== PLP2 – Proteolipid protein 2, Homo sapiens (entries 1 to 219 of 438) ==

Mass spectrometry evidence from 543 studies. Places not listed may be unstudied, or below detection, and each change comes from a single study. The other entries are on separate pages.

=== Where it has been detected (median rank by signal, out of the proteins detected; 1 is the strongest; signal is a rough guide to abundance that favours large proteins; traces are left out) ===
jejunal enteroids  no. 85 of 6700 (1 study)
OECM-1 cells  no. 140 of 6700 (1 study)
SW480 cells  no. 150 of 6500 (3 studies, 55 to 750)
LX-2 cells  no. 180 of 7300 (2 studies, 160 to 210)
CD4+ CAR-T cells  no. 180 of 5100 (1 study)
HFF-1 cells  no. 240 of 6500 (2 studies, 71 to 410)
PSN1 cells  no. 280 of 8900 (1 study)
CD8+ CAR-T cells  no. 310 of 6400 (1 study)
amnion  no. 200 of 2100 (1 study)
MDA-MB-435 cells  no. 200 of 2000 (1 study)
colorectal adenoma  no. 350 of 5200 (2 studies, 280 to 420)
OPM-2 cells  no. 450 of 8100 (1 study)
head and neck squamous cell carcinoma tumor  no. 480 of 9200 (1 study)
fibroblasts  no. 350 of 4700 (2 studies, 280 to 420)
NCI-H292 cells  no. 400 of 6000 (1 study)
A549-ACE2 cells  no. 400 of 5700 (1 study)
hTERT-BJ-5ta fibroblasts  no. 270 of 2300 (1 study)
exocrine pancreas  no. 420 of 5800 (2 studies, 140 to 700)
T-REx-293 cells  no. 530 of 8900 (1 study)
aortic valve  no. 350 of 3800 (1 study)
femoral artery  no. 370 of 3600 (1 study)
A549-ACE2 cells (Homo sapiens with Severe acute respiratory syndrome-related coronavirus)  no. 470 of 5700 (1 study)
A549-ACE2 cells (Homo sapiens with Severe acute respiratory syndrome coronavirus 2)  no. 480 of 5700 (1 study)
pancreatic ductal adenocarcinoma xenograft (Homo sapiens with Mus musculus)  no. 340 of 2800 (1 study)
RPTEC/TERT1 cells  no. 410 of 4000 (1 study)
RCC4 cells  no. 520 of 6300 (1 study)
MCF10A cells  no. 530 of 6800 (6 studies, 150 to 1900)
blood  no. 380 of 3400 (1 study)
intermediate monocytes  no. 420 of 4100 (1 study)
myotubes  no. 410 of 3700 (2 studies, 390 to 430)
hair shaft  no. 150 of 440 (1 study)
HEL cells  no. 520 of 5500 (1 study)
infected red blood cells (Plasmodium falciparum with Homo sapiens)  no. 310 of 1900 (1 study)
AMO-1 cells  no. 520 of 5300 (1 study)
skin fibroblasts  no. 520 of 5100 (4 studies, 280 to 1100)
U-87 MG cells  no. 640 of 7400 (3 studies, 580 to 1200)
PEO1 cells  no. 590 of 6300 (1 study)
thoracic aorta  no. 620 of 6800 (1 study)
triple-negative breast cancer cells  no. 360 of 2300 (1 study)
DKFZ-BT66 cells  no. 580 of 5700 (1 study)
LP-1 cells  no. 720 of 8100 (1 study)
bone marrow  no. 520 of 3800 (2 studies, 480 to 560)
epidermal keratinocytes  no. 490 of 3400 (2 studies, 140 to 830)
glioma stem cells  no. 720 of 7000 (3 studies, 370 to 1100)
OVSAHO cells  no. 610 of 5000 (1 study)
jejunal mucosa  no. 710 of 6400 (1 study)
adrenal gland  no. 690 of 5600 (2 studies, 340 to 1000)
cholangiocytes  no. 800 of 7500 (1 study)
MIA PaCa-2 cells  no. 700 of 5600 (8 studies, middle half 510 to 1900)
H441 cells  no. 810 of 7600 (3 studies, 570 to 1300)
AC16 cells  no. 770 of 6500 (2 studies, 760 to 780)
alveoli  no. 360 of 1400 (1 study)
OVCAR-8 cells  no. 750 of 6000 (1 study)
CaOV3 cells  no. 690 of 5000 (1 study)
cultured cancer cells  no. 890 of 8300 (1 study)
Panc-1 cells  no. 790 of 6600 (5 studies, 250 to 1200)
HEK293 Flp-In cells  no. 930 of 8400 (1 study)
SW1463 cells  no. 940 of 8600 (1 study)
jejunal enterocytes  no. 800 of 6200 (1 study)
U251 cells  no. 760 of 5400 (3 studies, 290 to 1900)
skeletal muscle myotubes  no. 620 of 3600 (1 study)
NCI-H23 cells  no. 770 of 5400 (2 studies, 210 to 1300)
MDA-MB-231 cells  no. 730 of 4900 (19 studies, middle half 340 to 2400)
patient-derived tumoroids  no. 870 of 6600 (1 study)
bone marrow mesenchymal stromal cells  no. 750 of 4800 (2 studies, 360 to 1100)
pancreatic islets  no. 910 of 6900 (1 study)
U2OS cells  no. 880 of 6500 (8 studies, middle half 640 to 2400)
SNU-387 cells  no. 870 of 6300 (2 studies, 490 to 1300)
hepatic stellate cells  no. 880 of 6400 (1 study)
small airway  no. 590 of 2600 (1 study)
HaCaT cells  no. 910 of 6200 (4 studies, 98 to 1700)
urinary bladder  no. 790 of 4600 (1 study)
articular chondrocytes  no. 1000 of 7200 (1 study)
OE33 cells  no. 870 of 5500 (1 study)
liver sinusoidal endothelial cells  no. 980 of 6800 (1 study)
aortic endothelial cells  no. 1100 of 8600 (1 study)
A549 cells  no. 990 of 6900 (18 studies, middle half 440 to 2000)
NCI-H2030 cells  no. 840 of 5000 (1 study)
H292 cells  no. 490 of 1700 (1 study)
EA.hy926 cells  no. 1100 of 7900 (2 studies, 690 to 1500)
H1299 cells  no. 1000 of 7300 (3 studies, 810 to 3300)
brain endothelial cells  no. 1100 of 8500 (1 study)
HAP1 cells  no. 1000 of 7100 (5 studies, 580 to 1400)
QBI-293 cells  no. 1100 of 7000 (1 study)
monocyte-derived mature dendritic cells (Homo sapiens with Human alphaherpesvirus 2)  no. 800 of 3900 (1 study)
placenta barrier model  no. 1100 of 7000 (1 study)
lung endothelial cells  no. 1200 of 8500 (1 study)
rectal cancer  no. 840 of 4000 (1 study)
epithelium overlying fibroblastic foci  no. 670 of 2500 (1 study)
DLD-1 cells  no. 1200 of 7800 (4 studies, 370 to 2400)
granulosa cells  no. 880 of 4200 (2 studies, 480 to 1300)
skin organoid epidermis  no. 1100 of 7100 (1 study)
OVCAR-3 cells  no. 1300 of 8700 (2 studies, 230 to 2300)
lymphoma cell lines  no. 1300 of 9100 (1 study)
leukemic stem/progenitor cells  no. 1200 of 7800 (1 study)
HT-29 cells  no. 1300 of 9400 (2 studies, 210 to 2500)
liver metastasis  no. 1200 of 7000 (1 study)
macrophages  no. 840 of 3600 (2 studies, 820 to 860)
kidney endothelial cells  no. 1300 of 8500 (1 study)
neuroepithelial stem cells  no. 790 of 3200 (1 study)
T cells  no. 860 of 3700 (5 studies, 770 to 1300)
liver endothelial cells  no. 1300 of 8400 (1 study)
right atrial appendage  no. 890 of 3900 (1 study)
mature monocyte-derived dendritic cells (Homo sapiens with human herpesvirus 2)  no. 880 of 3800 (1 study)
hCMEC/D3 cells  no. 1100 of 5500 (2 studies, 590 to 1500)
saliva (microbial community with Homo sapiens)  no. 530 of 1400 (1 study)
glomerulus  no. 750 of 2700 (2 studies, 620 to 890)
lung tumor  no. 1200 of 6600 (3 studies, 440 to 1300)
synovial fibroblasts  no. 1100 of 6000 (1 study)
colorectal tumor  no. 1000 of 5100 (4 studies, 480 to 1600)
low-density neutrophils  no. 840 of 3200 (1 study)
fibroblastic foci  no. 770 of 2700 (1 study)
glioblastoma cells  no. 1200 of 6400 (3 studies, 710 to 1600)
blood platelets  no. 660 of 1900 (3 studies, 280 to 2100)
meningioma  no. 720 of 2100 (1 study)
monocyte-derived macrophages  no. 1200 of 5800 (5 studies, 540 to 1800)
umbilical vein endothelial cells  no. 1200 of 5600 (4 studies, 460 to 2000)
WM239A cells  no. 1300 of 7200 (1 study)
astrocytes  no. 890 of 3200 (2 studies, 710 to 1100)
heart  no. 1100 of 4400 (3 studies, 870 to 1200)
iPSC-derived macrophages  no. 1300 of 6400 (2 studies)
CD8+ T cell clones  no. 860 of 2800 (1 study)
OV231 cells  no. 1400 of 7200 (1 study)
monocyte-derived mature dendritic cells  no. 1000 of 3900 (1 study)
PC-3 cells  no. 1300 of 6600 (6 studies, 1100 to 2600)
monocyte-derived mature dendritic cells (Homo sapiens with Human alphaherpesvirus 1)  no. 1000 of 3900 (1 study)
ES-2 cells  no. 1100 of 4800 (1 study)
KYSE-270 cells  no. 1500 of 8300 (1 study)
pancreatic stellate cells  no. 1100 of 4200 (1 study)
breast  no. 1300 of 5900 (3 studies, 610 to 3300)
olfactory neuroepithelial cells  no. 910 of 2900 (1 study)
PeTa cells  no. 1000 of 3700 (1 study)
HUVEC  no. 1500 of 7500 (4 studies, 86 to 3300)
MCF7 cells  no. 1400 of 6500 (8 studies, middle half 860 to 1700)
colon  no. 1300 of 5600 (2 studies, 980 to 1600)
keratinocytes  no. 1100 of 4100 (4 studies, 140 to 2600)
honeycomb cyst airway  no. 1000 of 3500 (1 study)
intestinal organoid monolayers (Homo sapiens with microbial community)  no. 1400 of 6300 (1 study)
blood outgrowth endothelial cells  no. 1600 of 8300 (1 study)
A549 cells (Homo sapiens with Influenza A virus)  no. 1500 of 7300 (2 studies, 640 to 2400)
carotid atherosclerotic plaque  no. 1200 of 4400 (1 study)
HEK293 cells  no. 1400 of 6000 (21 studies, middle half 980 to 2200)
MKL-1 cells (Homo sapiens with Merkel cell polyomavirus)  no. 1100 of 3900 (1 study)
endothelial colony forming cells  no. 1600 of 8300 (1 study)
AGS cells  no. 1300 of 5300 (3 studies, 780 to 2300)
anterior lens capsule  no. 1300 of 5500 (1 study)
carotid artery  no. 840 of 2200 (1 study)
ovarian tumor  no. 1600 of 8100 (2 studies, 1100 to 2200)
SQ20B cells  no. 1000 of 3200 (1 study)
iPSC-derived astrocytes  no. 1500 of 6900 (2 studies, 1300 to 1800)
SU.86.86 cells  no. 1600 of 7900 (1 study)
HFE145 cells  no. 900 of 2400 (1 study)
JSQ-3 cells  no. 1100 of 3300 (1 study)
dermal fibroblasts  no. 1400 of 5700 (5 studies, 390 to 1900)
exocrine pancreas parenchyma  no. 1500 of 5900 (1 study)
glioblastoma stem cells  no. 1100 of 3400 (1 study)
blood neutrophils  no. 1200 of 4000 (6 studies, 180 to 1700)
DU145 cells  no. 1500 of 6200 (2 studies, 1100 to 2000)
nasal epithelium ALI culture  no. 1300 of 4300 (1 study)
breast tumor  no. 1300 of 4000 (2 studies, 780 to 1800)
high-grade glioma  no. 1400 of 4600 (1 study)
pancreas  no. 1300 of 4500 (4 studies, 1100 to 1600)
mobilized peripheral blood CD34+ cells  no. 1800 of 8300 (1 study)
neutrophils  no. 1100 of 2700 (2 studies, 680 to 1400)
Ewing sarcoma cells  no. 1800 of 7300 (1 study)
nasal epithelium ALI culture (Homo sapiens with Severe acute respiratory syndrome coronavirus 2)  no. 1400 of 4300 (1 study)
epiretinal membrane  no. 700 of 1200 (1 study)
enteroids  no. 1600 of 6300 (1 study)
left atrial appendage  no. 980 of 2200 (1 study)
tumor pericytes  no. 1600 of 5600 (1 study)
K562 cells  no. 1800 of 7000 (6 studies, 1300 to 3800)
SCC61 cells  no. 1200 of 3300 (1 study)
MM1 cells  no. 1700 of 5900 (3 studies, 670 to 3500)
oral squamous cell carcinoma  no. 1500 of 4600 (1 study)
WaGa cells (Homo sapiens with Merkel cell polyomavirus)  no. 1400 of 4200 (1 study)
MV4-11 cells  no. 1800 of 6700 (5 studies, 1100 to 3000)
adipose-derived stem cells  no. 1200 of 3100 (1 study)
meninges  no. 1100 of 2400 (1 study)
U937 cells  no. 1500 of 4600 (4 studies, 550 to 3000)
DKFZ-BT40 cells  no. 1700 of 5600 (1 study)
SCC-25 cells  no. 1300 of 3300 (1 study)
epidermis  no. 970 of 1900 (1 study)
EGI-1 cells  no. 1700 of 5800 (1 study)
NCI-H660 cells  no. 2200 of 9500 (1 study)
lung  no. 1600 of 4700 (7 studies, 720 to 4300)
BJ-5ta cells  no. 1800 of 6400 (1 study)
LS174T cells  no. 1800 of 6000 (1 study)
CFPAC-1 cells  no. 1000 of 2100 (1 study)
skeletal muscle fibers  no. 1100 of 2100 (2 studies, 990 to 1100)
SUIT-2 cells  no. 1100 of 2100 (1 study)
skeletal muscle  no. 1300 of 3100 (6 studies, 850 to 2200)
skin  no. 1400 of 3600 (4 studies, 290 to 2300)
HUVEC-CS cells  no. 1800 of 5900 (1 study)
HBLAK cells  no. 1200 of 2400 (1 study)
KURAMOCHI cells  no. 1700 of 5100 (1 study)
cardiac endothelial cells  no. 2200 of 8400 (1 study)
OCI-AML2 cells  no. 1600 of 4400 (1 study)
platelets  no. 1500 of 3500 (4 studies, 440 to 2600)
sonicate fluid  no. 1300 of 2700 (1 study)
T-47D cells  no. 1700 of 4700 (2 studies, 400 to 3100)
A375 cells  no. 2000 of 6000 (9 studies, middle half 1200 to 2700)
Capan-2 cells  no. 1800 of 4900 (1 study)
pancreatic stroma  no. 1800 of 5300 (1 study)
NIH:OVCAR-3 cells  no. 1800 of 4900 (1 study)
HCT116 cells  no. 1900 of 5800 (15 studies, middle half 620 to 2800)
colon mucosa  no. 1600 of 3700 (2 studies, 1500 to 1700)
JHOC-5 cells  no. 2100 of 6900 (2 studies, 900 to 3400)
LM2 cells  no. 2200 of 7400 (1 study)
HT-1080 cells  no. 1900 of 5000 (3 studies, 480 to 4400)
HSMM-C3 cells  no. 1700 of 4100 (1 study)
pancreatic tumor  no. 2300 of 7600 (3 studies, 1100 to 5300)
left ventricle  no. 2000 of 5800 (2 studies, 1400 to 2700)
RKO cells  no. 1800 of 4200 (5 studies, 1000 to 2400)
melanoma  no. 2300 of 7300 (3 studies, 660 to 2400)
SaOS-2 cells  no. 2000 of 5400 (2 studies, 120 to 3900)
H226 cells  no. 1500 of 3100 (1 study)
THP-1 cells  no. 1700 of 3900 (5 studies, 410 to 2700)
bronchial epithelial cells  no. 1700 of 3700 (3 studies, 310 to 2400)
brain microvascular endothelial cells  no. 2000 of 4900 (5 studies, 860 to 2300)